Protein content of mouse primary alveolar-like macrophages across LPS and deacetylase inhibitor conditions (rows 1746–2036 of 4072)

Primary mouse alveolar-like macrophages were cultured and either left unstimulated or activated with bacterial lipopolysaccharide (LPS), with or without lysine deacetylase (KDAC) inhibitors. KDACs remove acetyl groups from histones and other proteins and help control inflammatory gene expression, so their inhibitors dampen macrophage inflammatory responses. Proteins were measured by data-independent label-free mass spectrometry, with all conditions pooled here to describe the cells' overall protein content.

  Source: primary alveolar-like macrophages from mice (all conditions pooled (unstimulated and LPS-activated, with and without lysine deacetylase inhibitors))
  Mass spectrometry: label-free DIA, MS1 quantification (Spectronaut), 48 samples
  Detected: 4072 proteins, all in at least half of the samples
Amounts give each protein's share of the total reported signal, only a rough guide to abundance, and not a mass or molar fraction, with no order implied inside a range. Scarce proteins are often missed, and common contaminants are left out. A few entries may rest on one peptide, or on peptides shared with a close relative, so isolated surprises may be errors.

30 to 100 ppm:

| Symbol | Protein name |
| --- | --- |
| Aagab | Alpha- and gamma-adaptin-binding protein p34 |
| Aamdc | Mth938 domain-containing protein |
| Aarsd1 | Alanyl-tRNA editing protein Aarsd1 |
| Acad8 | Isobutyryl-CoA dehydrogenase, mitochondrial |
| Acot13 | Acyl-coenzyme A thioesterase 13 |
| Acot7 | Cytosolic acyl coenzyme A thioester hydrolase |
| Add1 | Alpha-adducin |
| Add3 | Gamma-adducin |
| Adissp | Adipose-secreted signaling protein |
| Adk | Adenosine kinase |
| Agps | Alkyldihydroxyacetonephosphate synthase, peroxisomal |
| Akap8 | A-kinase anchor protein 8 |
| Aldh4a1 | Delta-1-pyrroline-5-carboxylate dehydrogenase, mitochondrial |
| Ap1b1 | AP-1 complex subunit beta-1 |
| Ap1m1 | AP-1 complex subunit mu-1 |
| Ap3b1 | AP-3 complex subunit beta-1 |
| Apbb1ip | Amyloid beta A4 precursor protein-binding family B member 1-interacting protein |
| Arglu1 | Arginine and glutamate-rich protein 1 |
| Atad3a | ATPase family AAA domain-containing protein 3A |
| Atl2 | Atlastin-2 |
| Atp13a3 | Polyamine-transporting ATPase 13A3 |
| B4galnt1 | Beta-1,4 N-acetylgalactosaminyltransferase 1 |
| Bad | Bcl2-associated agonist of cell death |
| Baz1b | Tyrosine-protein kinase BAZ1B |
| Bpnt1 | 3'(2'),5'-bisphosphate nucleotidase 1 |
| Brat1 | Integrator complex assembly factor BRAT1 |
| Bud31 | Protein BUD31 homolog |
| Calcoco1 | Calcium-binding and coiled-coil domain-containing protein 1 |
| Cand1 | Cullin-associated NEDD8-dissociated protein 1 |
| Casp7 | Caspase-7 |
| Cbx1 | Chromobox protein homolog 1 |
| Ccar2 | Cell cycle and apoptosis regulator protein 2 |
| Ccdc33 | Coiled-coil domain-containing protein 33 |
| Ccdc47 | PAT complex subunit CCDC47 |
| Ccdc88b | Coiled-coil domain-containing protein 88B |
| Cd2bp2 | CD2 antigen cytoplasmic tail-binding protein 2 |
| Cdh1 | Cadherin-1 |
| Cep170 | Centrosomal protein of 170 kDa |
| Cfb | Complement factor B |
| Ciao2a | Cytosolic iron-sulfur assembly component 2A |
| Cisd2 | CDGSH iron-sulfur domain-containing protein 2 |
| Cmas | N-acylneuraminate cytidylyltransferase |
| Cmtr1 | Cap-specific mRNA (nucleoside-2'-O-)-methyltransferase 1 |
| Cnot9 | CCR4-NOT transcription complex subunit 9 |
| Cops7a | COP9 signalosome complex subunit 7a |
| Cox7c | Cytochrome c oxidase subunit 7C, mitochondrial |
| Cpsf7 | Cleavage and polyadenylation specificity factor subunit 7 |
| Cryl1 | Lambda-crystallin homolog |
| Cryz | Quinone oxidoreductase |
| Csf2rb2/Csf2rb | Interleukin-3 receptor class 2 subunit beta |
| Csnk1d | Casein kinase I isoform delta |
| Csnk2a2 | Casein kinase II subunit alpha' |
| Csnk2b | Casein kinase II subunit beta |
| Csrp1 | Cysteine and glycine-rich protein 1 |
| Ctnna1 | Catenin alpha-1 |
| Ctnnb1 | Catenin beta-1 |
| Ctsk | Cathepsin K |
| Ctsl | Procathepsin L |
| Cul2 | Cullin-2 |
| Cul4a | Cullin-4A |
| Cwc27 | Spliceosome-associated protein CWC27 homolog |
| Czib | CXXC motif containing zinc binding protein |
| Dap3 | Small ribosomal subunit protein mS29 |
| Dars1 | Aspartate--tRNA ligase, cytoplasmic |
| Dck | Deoxycytidine kinase |
| Ddi2 | Protein DDI1 homolog 2 |
| Dffa | DNA fragmentation factor subunit alpha |
| Dhrs7 | Dehydrogenase/reductase SDR family member 7 |
| Dlg1 | Disks large homolog 1 |
| Dnaja2 | DnaJ homolog subfamily A member 2 |
| Dnajb1 | DnaJ homolog subfamily B member 1 |
| Dpf2 | Zinc finger protein ubi-d4 |
| Drg2 | Developmentally-regulated GTP-binding protein 2 |
| Dsp | Desmoplakin |
| Dus3l | tRNA-dihydrouridine(47) synthase [NAD(P)(+)]-like |
| Dync1li1 | Cytoplasmic dynein 1 light intermediate chain 1 |
| Edc4 | Enhancer of mRNA-decapping protein 4 |
| Efr3a | Protein EFR3 homolog A |
| Eif2b4 | Translation initiation factor eIF2B subunit delta |
| Elp2 | Elongator complex protein 2 |
| Elp4 | Elongator complex protein 4 |
| Exosc9 | Exosome complex component RRP45 |
| Faf1 | FAS-associated factor 1 |
| Fam107b | Protein FAM107B |
| Fam50a | Protein FAM50A |
| Fam98b | Protein FAM98B |
| Fbxo22 | F-box only protein 22 |
| Flot1 | Flotillin-1 |
| Gabpa | GA-binding protein alpha chain |
| Gak | Cyclin-G-associated kinase |
| Galm | Galactose mutarotase |
| Gba1 | Lysosomal acid glucosylceramidase |
| Gcn1 | Stalled ribosome sensor GCN1 |
| Glg1 | Golgi apparatus protein 1 |
| Gmds | GDP-mannose 4,6 dehydratase |
| Gna13 | Guanine nucleotide-binding protein subunit alpha-13 |
| Gnl3 | Guanine nucleotide-binding protein-like 3 |
| Golga2 | Golgin subfamily A member 2 |
| Golga3 | Golgin subfamily A member 3 |
| Gphn | Gephyrin |
| Gpnmb | Transmembrane glycoprotein NMB |
| Gstt3 | Glutathione S-transferase theta-3 |
| Hdgfl2 | Hepatoma-derived growth factor-related protein 2 |
| Hibch | 3-hydroxyisobutyryl-CoA hydrolase, mitochondrial |
| Hmgcl | Hydroxymethylglutaryl-CoA lyase, mitochondrial |
| Hspa1l | Heat shock 70 kDa protein 1-like |
| Hspa4l | Heat shock 70 kDa protein 4L |
| Icam1 | Intercellular adhesion molecule 1 |
| Il18 | Interleukin-18 |
| Irf2 | Interferon regulatory factor 2 |
| Iscu | Iron-sulfur cluster assembly enzyme ISCU |
| Isoc2a | Isochorismatase domain-containing protein 2A |
| Itm2b | Integral membrane protein 2B |
| Kctd12 | BTB/POZ domain-containing protein KCTD12 |
| Kgd4 | Alpha-ketoglutarate dehydrogenase component 4 |
| Kif11 | Kinesin-like protein KIF11 |
| Klc1 | Kinesin light chain 1 |
| Krr1 | KRR1 small subunit processome component homolog |
| Larp4b | La-related protein 4B |
| Lcn2 | Neutrophil gelatinase-associated lipocalin |
| Ldlr | Low-density lipoprotein receptor |
| Letm1 | Mitochondrial proton/calcium exchanger protein |
| Lmf2 | Lipase maturation factor 2 |
| Lnpep | Leucyl-cystinyl aminopeptidase |
| Lpxn | Leupaxin |
| Lsm1 | U6 snRNA-associated Sm-like protein LSm1 |
| Luzp1 | Leucine zipper protein 1 |
| Lypla1 | Acyl-protein thioesterase 1 |
| Lypla2 | Acyl-protein thioesterase 2 |
| Magoh | Protein mago nashi homolog |
| Map2k3 | Dual specificity mitogen-activated protein kinase kinase 3 |
| Mat2b | Methionine adenosyltransferase 2 subunit beta |
| Mbnl2 | Muscleblind-like protein 2 |
| Me2 | NAD-dependent malic enzyme, mitochondrial |
| Mesd | LRP chaperone MESD |
| Mipep | Mitochondrial intermediate peptidase |
| Mix23 | Protein MIX23 |
| Mpc1 | Mitochondrial pyruvate carrier 1 |
| Mpst | 3-mercaptopyruvate sulfurtransferase |
| Mrpl39 | Large ribosomal subunit protein mL39 |
| Mrps11 | Small ribosomal subunit protein uS11m |
| Mrps28 | Small ribosomal subunit protein bS1m |
| Mrps5 | Small ribosomal subunit protein uS5m |
| Mrps6 | Small ribosomal subunit protein bS6m |
| Mtarc2 | Mitochondrial amidoxime reducing component 2 |
| Mtco2 | Cytochrome c oxidase subunit 2 |
| Mtss1 | Protein MTSS 1 |
| Myo1c | Unconventional myosin-Ic |
| Myo1f | Unconventional myosin-If |
| N4bp1 | NEDD4-binding protein 1 |
| Ncbp2 | Nuclear cap-binding protein subunit 2 |
| Ncln | BOS complex subunit NCLN |
| Ndufa10 | NADH dehydrogenase [ubiquinone] 1 alpha subcomplex subunit 10, mitochondrial |
| Ndufa2 | NADH dehydrogenase [ubiquinone] 1 alpha subcomplex subunit 2 |
| Ndufb1 | NADH dehydrogenase [ubiquinone] 1 beta subcomplex subunit 1 |
| Ndufb4 | NADH dehydrogenase [ubiquinone] 1 beta subcomplex subunit 4 |
| Necap1 | Adaptin ear-binding coat-associated protein 1 |
| Niban2 | Protein Niban 2 |
| Nisch | Nischarin |
| Nmes1 | Normal mucosa of esophagus-specific gene 1 protein |
| Nqo2 | Ribosyldihydronicotinamide dehydrogenase [quinone] |
| Nup42 | Nucleoporin NUP42 |
| Nxf1 | Nuclear RNA export factor 1 |
| Olr1 | Oxidized low-density lipoprotein receptor 1 |
| Ostc | Oligosaccharyltransferase complex subunit OSTC |
| Paf1 | RNA polymerase II-associated factor 1 homolog |
| Pag1 | Phosphoprotein associated with glycosphingolipid-enriched microdomains 1 |
| Pam16 | Mitochondrial import inner membrane translocase subunit TIM16 |
| Parp9 | Protein mono-ADP-ribosyltransferase PARP9 |
| Pbxip1 | Pre-B-cell leukemia transcription factor-interacting protein 1 |
| Pcyox1 | Prenylcysteine oxidase 1 |
| Pcyt1a | Choline-phosphate cytidylyltransferase A |
| Pde12 | 2',5'-phosphodiesterase 12 |
| Pdxdc1 | Pyridoxal-dependent decarboxylase domain-containing protein 1 |
| Pes1 | Pescadillo homolog |
| Pet117 | Protein PET117 homolog, mitochondrial |
| Pex16 | Peroxisomal membrane protein PEX16 |
| Pgrmc2 | Membrane-associated progesterone receptor component 2 |
| Phax | Phosphorylated adapter RNA export protein |
| Pitpna | Phosphatidylinositol transfer protein alpha isoform |
| Pla2g4a | Cytosolic phospholipase A2 |
| Plcb3 | 1-phosphatidylinositol 4,5-bisphosphate phosphodiesterase beta-3 |
| Plcg2 | 1-phosphatidylinositol 4,5-bisphosphate phosphodiesterase gamma-2 |
| Plpbp | Pyridoxal phosphate homeostasis protein |
| Pnpo | Pyridoxine-5'-phosphate oxidase |
| Pold2 | DNA polymerase delta subunit 2 |
| Poldip3 | Polymerase delta-interacting protein 3 |
| Polr1g | DNA-directed RNA polymerase I subunit RPA34 |
| Polr2a | DNA-directed RNA polymerase II subunit RPB1 |
| Ppil1 | Peptidyl-prolyl cis-trans isomerase-like 1 |
| Ppm1g | Protein phosphatase 1G |
| Ppme1 | Protein phosphatase methylesterase 1 |
| Ppp1r9b | Neurabin-2 |
| Ppp2ca | Serine/threonine-protein phosphatase 2A catalytic subunit alpha isoform |
| Ppt1 | Palmitoyl-protein thioesterase 1 |
| Prkacb | cAMP-dependent protein kinase catalytic subunit beta |
| Prkar2b | cAMP-dependent protein kinase type II-beta regulatory subunit |
| Prune1 | Exopolyphosphatase PRUNE1 |
| Psmg2 | Proteasome assembly chaperone 2 |
| Psmg3 | Proteasome assembly chaperone 3 |
| Pten | Phosphatidylinositol 3,4,5-trisphosphate 3-phosphatase and dual-specificity protein phosphatase PTEN |
| Q80WR5 | UPF0688 protein C1orf174 homolog |
| Q9CWU4 | UPF0690 protein C1orf52 homolog |
| Rab1b | Ras-related protein Rab-1B |
| Rab35 | Ras-related protein Rab-35 |
| Rabac1 | Prenylated Rab acceptor protein 1 |
| Rabep1 | Rab GTPase-binding effector protein 1 |
| Rad50 | DNA repair protein RAD50 |
| Rbfox2 | RNA binding protein fox-1 homolog 2 |
| Rbm39 | RNA-binding protein 39 |
| Rfc1 | Replication factor C subunit 1 |
| Rgs14 | Regulator of G-protein signaling 14 |
| Rgs19 | Regulator of G-protein signaling 19 |
| Rigi | Antiviral innate immune response receptor RIG-I |
| Rock2 | Rho-associated protein kinase 2 |
| Romo1 | Reactive oxygen species modulator 1 |
| Rpa3 | Replication protein A 14 kDa subunit |
| Rpe | Ribulose-phosphate 3-epimerase |
| Rps6kb1 | Ribosomal protein S6 kinase beta-1 |
| Rrp15 | RRP15-like protein |
| Rrs1 | Ribosome biogenesis regulatory protein homolog |
| Sar1b | Small COPII coat GTPase SAR1B |
| Sash3 | SAM and SH3 domain-containing protein 3 |
| Septin8 | Septin-8 |
| Sh3glb2 | Endophilin-B2 |
| Shc1 | SHC-transforming protein 1 |
| Slc12a7 | Solute carrier family 12 member 7 |
| Slc2a6 | Solute carrier family 2, facilitated glucose transporter member 6 |
| Slk | STE20-like serine/threonine-protein kinase |
| Smarcc2 | SWI/SNF complex subunit SMARCC2 |
| Smarce1 | SWI/SNF-related matrix-associated actin-dependent regulator of chromatin subfamily E member 1 |
| Smchd1 | Structural maintenance of chromosomes flexible hinge domain-containing protein 1 |
| Smu1 | WD40 repeat-containing protein SMU1 |
| Snf8 | Vacuolar-sorting protein SNF8 |
| Snrpe | Small nuclear ribonucleoprotein E |
| Snx27 | Sorting nexin-27 |
| Spag9 | C-Jun-amino-terminal kinase-interacting protein 4 |
| Srp19 | Signal recognition particle 19 kDa protein |
| Srp9 | Signal recognition particle 9 kDa protein |
| Ss18 | Protein SSXT |
| Ssrp1 | FACT complex subunit SSRP1 |
| Stat3 | Signal transducer and activator of transcription 3 |
| Sting1 | Stimulator of interferon genes protein |
| Stub1 | E3 ubiquitin-protein ligase CHIP |
| Stx17 | Syntaxin-17 |
| Sumf2 | Inactive C-alpha-formylglycine-generating enzyme 2 |
| Syne2 | Nesprin-2 |
| Tacc3 | Transforming acidic coiled-coil-containing protein 3 |
| Taf9b/Taf9 | Transcription initiation factor TFIID subunit 9B |
| Tap2 | Antigen peptide transporter 2 |
| Tapt1 | Transmembrane anterior posterior transformation protein 1 |
| Tax1bp1 | Tax1-binding protein 1 homolog |
| Tbcc | Tubulin-specific chaperone C |
| Tbcd | Tubulin-specific chaperone D |
| Timm29 | Mitochondrial import inner membrane translocase subunit Tim29 |
| Timm44 | Mitochondrial import inner membrane translocase subunit TIM44 |
| Tma16 | Translation machinery-associated protein 16 |
| Tmem205 | Transmembrane protein 205 |
| Tmem9b | Transmembrane protein 9B |
| Tmsb4x | Thymosin beta-4 |
| Tmx1 | Thioredoxin-related transmembrane protein 1 |
| Tor1aip1 | Torsin-1A-interacting protein 1 |
| Trex1 | Three-prime repair exonuclease 1 |
| Trim14 | Tripartite motif-containing protein 14 |
| Trir | Telomerase RNA component interacting RNase |
| Trmt112 | Multifunctional methyltransferase subunit TRM112-like protein |
| Trnt1 | CCA tRNA nucleotidyltransferase 1, mitochondrial |
| Tsnax | Translin-associated protein X |
| Tuba1c | Tubulin alpha-1C chain |
| Tubb2a | Tubulin beta-2A chain |
| Txndc5 | Thioredoxin domain-containing protein 5 |
| Uba3 | NEDD8-activating enzyme E1 catalytic subunit |
| Ubash3b | Ubiquitin-associated and SH3 domain-containing protein B |
| Uchl5 | Ubiquitin carboxyl-terminal hydrolase isozyme L5 |
| Uhrf1 | E3 ubiquitin-protein ligase UHRF1 |
| Utp3 | Something about silencing protein 10 |
| Vamp3 | Vesicle-associated membrane protein 3 |
| Vamp4 | Vesicle-associated membrane protein 4 |
| Vhl | von Hippel-Lindau disease tumor suppressor |
| Vps11 | Vacuolar protein sorting-associated protein 11 homolog |
| Vps26a | Vacuolar protein sorting-associated protein 26A |
| Vps4a | Vacuolar protein sorting-associated protein 4A |
| Vrk1 | Serine/threonine-protein kinase VRK1 |
| Vta1 | Vacuolar protein sorting-associated protein VTA1 homolog |
| Wdr70 | WD repeat-containing protein 70 |
| Wrnip1 | ATPase WRNIP1 |
| Yipf3 | Protein YIPF3 |
| Ykt6 | Synaptobrevin homolog YKT6 |
| Zbp1 | Z-DNA-binding protein 1 |
| Zc3h13 | Zinc finger CCCH domain-containing protein 13 |
| Zc3h18 | Zinc finger CCCH domain-containing protein 18 |